# Scamp1 (Secretory carrier-associated membrane protein) in Mesocricetus auratus

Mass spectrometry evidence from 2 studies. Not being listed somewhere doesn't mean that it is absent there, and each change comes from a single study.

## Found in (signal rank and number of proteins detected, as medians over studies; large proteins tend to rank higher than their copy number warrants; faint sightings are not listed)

• inferior colliculus | no. 1100 of 5000 (1 study)
• BHK-21 cells | no. 1300 of 7000 (1 study)

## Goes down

• hamster BHK-21 fibroblast cells | 4 °C cold exposure vs 37 °C | 1.4-fold (n=4)